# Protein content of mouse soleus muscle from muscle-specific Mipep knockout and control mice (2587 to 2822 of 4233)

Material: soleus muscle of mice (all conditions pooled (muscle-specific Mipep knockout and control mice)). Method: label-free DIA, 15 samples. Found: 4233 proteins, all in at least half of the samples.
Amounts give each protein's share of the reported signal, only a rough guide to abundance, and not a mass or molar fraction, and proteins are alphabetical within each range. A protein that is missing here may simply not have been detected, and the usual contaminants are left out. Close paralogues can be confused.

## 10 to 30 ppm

| gene name | name |
| --- | --- |
| Abat | 4-aminobutyrate aminotransferase, mitochondrial |
| Abcc9 | ATP-binding cassette sub-family C member 9 |
| Abcf3 | ATP-binding cassette sub-family F member 3 |
| Abhd12 | Lysophosphatidylserine lipase ABHD12 |
| Abhd5 | 1-acylglycerol-3-phosphate O-acyltransferase ABHD5 |
| Acad11 | Acyl-CoA dehydrogenase family member 11 |
| Acox3 | Peroxisomal acyl-coenzyme A oxidase 3 |
| Actr10 | Actin-related protein 10 |
| Akt1s1 | Proline-rich AKT1 substrate 1 |
| Aldh18a1 | Delta-1-pyrroline-5-carboxylate synthase |
| Ankfy1 | Rabankyrin-5 |
| Arih1 | E3 ubiquitin-protein ligase ARIH1 |
| Asap2 | Arf-GAP with SH3 domain, ANK repeat and PH domain-containing protein 2 |
| Asb2 | Ankyrin repeat and SOCS box protein 2 |
| Ate1 | Arginyl-tRNA--protein transferase 1 |
| Atp2b4 | Plasma membrane calcium-transporting ATPase 4 |
| Atp6v1d | V-type proton ATPase subunit D |
| Atp6v1h | V-type proton ATPase subunit H |
| Atpaf2 | ATP synthase mitochondrial F1 complex assembly factor 2 |
| Atxn2 | Ataxin-2 |
| Bag1 | BAG family molecular chaperone regulator 1 |
| Bag5 | BAG family molecular chaperone regulator 5 |
| Bcap29 | B-cell receptor-associated protein 29 |
| Bclaf1 | Bcl-2-associated transcription factor 1 |
| Ca4 | Carbonic anhydrase 4 |
| Cav3 | Caveolin-3 |
| Cbx3 | Chromobox protein homolog 3 |
| Cc2d1b | Coiled-coil and C2 domain-containing protein 1B |
| Ccdc9 | Coiled-coil domain-containing protein 9 |
| Ccs | Copper chaperone for superoxide dismutase |
| Cdh5 | Cadherin-5 |
| CEFIP | Cardiac-enriched FHL2-interacting protein |
| Chchd1 | Small ribosomal subunit protein mS37 |
| Chmp3 | Charged multivesicular body protein 3 |
| Chordc1 | Cysteine and histidine-rich domain-containing protein 1 |
| Ciapin1 | Anamorsin |
| Ckap5 | Cytoskeleton-associated protein 5 |
| Coa7 | Cytochrome c oxidase assembly factor 7 |
| Copz2 | Coatomer subunit zeta-2 |
| Cpne3 | Copine-3 |
| Cstf2 | Cleavage stimulation factor subunit 2 |
| Ctsh | Pro-cathepsin H |
| Cul4a | Cullin-4A |
| Cyb5a | Cytochrome b5 |
| Cyfip1 | Cytoplasmic FMR1-interacting protein 1 |
| Dab2 | Disabled homolog 2 |
| Dars2 | Aspartate--tRNA ligase, mitochondrial |
| Dbn1 | Drebrin |
| Dcps | m7GpppX diphosphatase |
| Ddx21 | Nucleolar RNA helicase 2 |
| Dennd10 | DENN domain-containing protein 10 |
| Dohh | Deoxyhypusine hydroxylase |
| Drg1 | Developmentally-regulated GTP-binding protein 1 |
| Dtd1 | D-aminoacyl-tRNA deacylase 1 |
| Ecm1 | Extracellular matrix protein 1 |
| Edc4 | Enhancer of mRNA-decapping protein 4 |
| Efl1 | Elongation factor-like GTPase 1 |
| Eif2b5 | Translation initiation factor eIF2B subunit epsilon |
| Eif5b | Eukaryotic translation initiation factor 5B |
| Emc4 | ER membrane protein complex subunit 4 |
| Enpp4 | Bis(5'-adenosyl)-triphosphatase enpp4 |
| Epn1 | Epsin-1 |
| Epn2 | Epsin-2 |
| Exoc2 | Exocyst complex component 2 |
| Fah | Fumarylacetoacetase |
| Fam120c | Constitutive coactivator of PPAR-gamma-like protein 2 |
| Fam98b | Protein FAM98B |
| Fastkd2 | FAST kinase domain-containing protein 2, mitochondrial |
| Fbln1 | Fibulin-1 |
| Filip1 | Filamin-A-interacting protein 1 |
| Flii | Protein flightless-1 homolog |
| Fn3krp | Ketosamine-3-kinase |
| Fntb | Protein farnesyltransferase subunit beta |
| Gaa | Lysosomal alpha-glucosidase |
| Galk2 | N-acetylgalactosamine kinase |
| Gatb | Glutamyl-tRNA(Gln) amidotransferase subunit B, mitochondrial |
| Gbp2 | Guanylate-binding protein 2 |
| Git1 | ARF GTPase-activating protein GIT1 |
| Gnaq | Guanine nucleotide-binding protein G(q) subunit alpha |
| Gpx7 | Glutathione peroxidase 7 |
| Gstt2 | Glutathione S-transferase theta-2 |
| Gtf2i | General transcription factor II-I |
| Hax1 | HCLS1-associated protein X-1 |
| Hgs | Hepatocyte growth factor-regulated tyrosine kinase substrate |
| Hint3 | Adenosine 5'-monophosphoramidase HINT3 |
| Hmgn5 | High mobility group nucleosome-binding domain-containing protein 5 |
| Hnrnph2 | Heterogeneous nuclear ribonucleoprotein H2 |
| Hpcal1 | Hippocalcin-like protein 1 |
| Hspa12a | Heat shock 70 kDa protein 12A |
| Htatsf1 | 17S U2 SnRNP complex component HTATSF1 |
| Igfbp7 | Insulin-like growth factor-binding protein 7 |
| Islr | Immunoglobulin superfamily containing leucine-rich repeat protein |
| Itpr1 | Inositol 1,4,5-trisphosphate-gated calcium channel ITPR1 |
| Ivns1abp | Influenza virus NS1A-binding protein homolog |
| Jagn1 | Protein jagunal homolog 1 |
| Kank2 | KN motif and ankyrin repeat domain-containing protein 2 |
| Kank3 | KN motif and ankyrin repeat domain-containing protein 3 |
| Kcnj11 | ATP-sensitive inward rectifier potassium channel 11 |
| Kpna6/Kpna1 | Importin subunit alpha-7 |
| Krt7 | Keratin, type II cytoskeletal 7 |
| Lama5 | Laminin subunit alpha-5 |
| Lamtor4 | Ragulator complex protein LAMTOR4 |
| Lhpp | Phospholysine phosphohistidine inorganic pyrophosphate phosphatase |
| Lias | Lipoyl synthase, mitochondrial |
| Limd1 | LIM domain-containing protein 1 |
| Lpin1 | Phosphatidate phosphatase LPIN1 |
| Lrrc57 | Leucine-rich repeat-containing protein 57 |
| Lsm2 | U6 snRNA-associated Sm-like protein LSm2 |
| Luc7l2 | Putative RNA-binding protein Luc7-like 2 |
| Mag | Myelin-associated glycoprotein |
| Map6 | Microtubule-associated protein 6 |
| Mgp | Matrix Gla protein |
| Mia2 | Melanoma inhibitory activity protein 2 |
| Mindy1 | Ubiquitin carboxyl-terminal hydrolase MINDY-1 |
| Mkrn2 | E3 ubiquitin-protein ligase makorin-2 |
| Mob2 | MOB kinase activator 2 |
| Mrpl44 | Large ribosomal subunit protein mL44 |
| Mrpl46 | Large ribosomal subunit protein mL46 |
| Mrps12 | Small ribosomal subunit protein uS12m |
| Mup1/Mup2 | Major urinary protein 1 |
| Mybbp1a | Myb-binding protein 1A |
| Naa10 | N-alpha-acetyltransferase 10 |
| Naa15 | N-alpha-acetyltransferase 15, NatA auxiliary subunit |
| Nagk | N-acetyl-D-glucosamine kinase |
| Ndufv3 | NADH dehydrogenase [ubiquinone] flavoprotein 3, mitochondrial |
| Nfib | Nuclear factor 1 B-type |
| Ngly1 | Peptide-N(4)-(N-acetyl-beta-glucosaminyl)asparagine amidase |
| Nmnat1 | Nicotinamide/nicotinic acid mononucleotide adenylyltransferase 1 |
| Nmrk2 | Nicotinamide riboside kinase 2 |
| Nolc1 | Nucleolar and coiled-body phosphoprotein 1 |
| Nop56 | Nucleolar protein 56 |
| Npc2 | NPC intracellular cholesterol transporter 2 |
| Nrbp1 | Nuclear receptor-binding protein |
| Nrdc | Nardilysin |
| Nudcd2 | NudC domain-containing protein 2 |
| Nudt19 | Acyl-coenzyme A diphosphatase NUDT19 |
| Nudt5 | ADP-sugar pyrophosphatase |
| Otulin | Ubiquitin thioesterase otulin |
| Pakap | PALM2-AKAP2 fusion protein |
| Paox | Peroxisomal N(1)-acetyl-spermine/spermidine oxidase |
| Pcnp | PEST proteolytic signal-containing nuclear protein |
| Pex19 | Peroxisomal biogenesis factor 19 |
| Pigs | GPI-anchor transamidase component PIGS |
| Pin4 | Peptidyl-prolyl cis-trans isomerase NIMA-interacting 4 |
| Pls1/Pls3 | Plastin-1 |
| Plxdc2 | Plexin domain-containing protein 2 |
| Pnpla2 | Patatin-like phospholipase domain-containing protein 2 |
| Podn | Podocan |
| Polr2c | DNA-directed RNA polymerase II subunit RPB3 |
| Pon1 | Serum paraoxonase/arylesterase 1 |
| Ppat | Amidophosphoribosyltransferase |
| Ppfibp2/Ppfibp1 | Liprin-beta-2 |
| Ppip5k1 | Inositol hexakisphosphate and diphosphoinositol-pentakisphosphate kinase 1 |
| Ppm1g | Protein phosphatase 1G |
| Ppp1r14b | Protein phosphatase 1 regulatory subunit 14B |
| Ppp2r5c | Serine/threonine-protein phosphatase 2A 56 kDa regulatory subunit gamma isoform |
| Ppp6c | Serine/threonine-protein phosphatase 6 catalytic subunit |
| Ppp6r3 | Serine/threonine-protein phosphatase 6 regulatory subunit 3 |
| Ppt1 | Palmitoyl-protein thioesterase 1 |
| Prg2 | Bone marrow proteoglycan |
| Prg4 | Proteoglycan 4 |
| Prkacb | cAMP-dependent protein kinase catalytic subunit beta |
| Prmt5 | Protein arginine N-methyltransferase 5 |
| Prpsap2 | Phosphoribosyl pyrophosphate synthase-associated protein 2 |
| Psmg1 | Proteasome assembly chaperone 1 |
| Pspc1 | Paraspeckle component 1 |
| Ptgfrn | Prostaglandin F2 receptor negative regulator |
| Ptma | Prothymosin alpha |
| Pxdn | Peroxidasin homolog |
| Pycr2 | Pyrroline-5-carboxylate reductase 2 |
| Qsox1 | Sulfhydryl oxidase 1 |
| Rab3a | Ras-related protein Rab-3A |
| Rangap1 | Ran GTPase-activating protein 1 |
| Rars2 | Probable arginine--tRNA ligase, mitochondrial |
| Rbm25 | RNA-binding protein 25 |
| Rbmx | RNA-binding motif protein, X chromosome |
| Rcsd1 | CapZ-interacting protein |
| Rfk | Riboflavin kinase |
| Rhot1 | Mitochondrial Rho GTPase 1 |
| Rnf14 | E3 ubiquitin-protein ligase RNF14 |
| Rnf7 | RING-box protein 2 |
| Rnps1 | RNA-binding protein with serine-rich domain 1 |
| Rpa2 | Replication protein A 32 kDa subunit |
| Rps6kb2 | Ribosomal protein S6 kinase beta-2 |
| Rufy1 | RUN and FYVE domain-containing protein 1 |
| S100b | Protein S100-B |
| Sap18 | Histone deacetylase complex subunit SAP18 |
| Scamp3 | Secretory carrier-associated membrane protein 3 |
| Sephs2 | Selenide, water dikinase 2 |
| Septin4 | Septin-4 |
| Sf3a3 | Splicing factor 3A subunit 3 |
| Sh3glb2 | Endophilin-B2 |
| Sh3kbp1 | SH3 domain-containing kinase-binding protein 1 |
| Shmt1 | Serine hydroxymethyltransferase, cytosolic |
| Sirt3 | NAD-dependent protein deacetylase sirtuin-3 |
| Skt | Sickle tail protein |
| Slc25a35 | Solute carrier family 25 member 35 |
| Smap | Small acidic protein |
| Smap2 | Stromal membrane-associated protein 2 |
| Smpd2 | Sphingomyelin phosphodiesterase 2 |
| Smu1 | WD40 repeat-containing protein SMU1 |
| Snapin | SNARE-associated protein Snapin |
| Snx9 | Sorting nexin-9 |
| Sqor | Sulfide:quinone oxidoreductase, mitochondrial |
| Srp14 | Signal recognition particle 14 kDa protein |
| Stat1 | Signal transducer and activator of transcription 1 |
| Steap3 | Metalloreductase STEAP3 |
| Sumo1 | Small ubiquitin-related modifier 1 |
| Tatdn1 | Deoxyribonuclease TATDN1 |
| Tbc1d4 | TBC1 domain family member 4 |
| Tbcc | Tubulin-specific chaperone C |
| Tceal5 | Transcription elongation factor A protein-like 5 |
| Tmx1 | Thioredoxin-related transmembrane protein 1 |
| Top2b | DNA topoisomerase 2-beta |
| Tsnax | Translin-associated protein X |
| Uba2 | SUMO-activating enzyme subunit 2 |
| Uba5 | Ubiquitin-like modifier-activating enzyme 5 |
| Ube2f | NEDD8-conjugating enzyme UBE2F |
| Ube2r2 | Ubiquitin-conjugating enzyme E2 R2 |
| Ube2z | Ubiquitin-conjugating enzyme E2 Z |
| Ubqln1 | Ubiquilin-1 |
| Ubxn6 | UBX domain-containing protein 6 |
| Ufsp2 | Ufm1-specific protease 2 |
| Ugdh | UDP-glucose 6-dehydrogenase |
| Uqcc5 | Ubiquinol-cytochrome c reductase complex assembly factor 5 |
| Uqcc6 | Ubiquinol-cytochrome c reductase complex assembly factor 6 |
| Urod | Uroporphyrinogen decarboxylase |
| Usp10 | Ubiquitin carboxyl-terminal hydrolase 10 |
| Usp2 | Ubiquitin carboxyl-terminal hydrolase 2 |
| Usp24 | Ubiquitin carboxyl-terminal hydrolase 24 |
| Vasp | Vasodilator-stimulated phosphoprotein |
| Vps4b | Vacuolar protein sorting-associated protein 4B |
| Vta1 | Vacuolar protein sorting-associated protein VTA1 homolog |
| Wdr26 | WD repeat-containing protein 26 |
| Wdr77 | Methylosome protein WDR77 |
| Xpnpep3 | Xaa-Pro aminopeptidase 3 |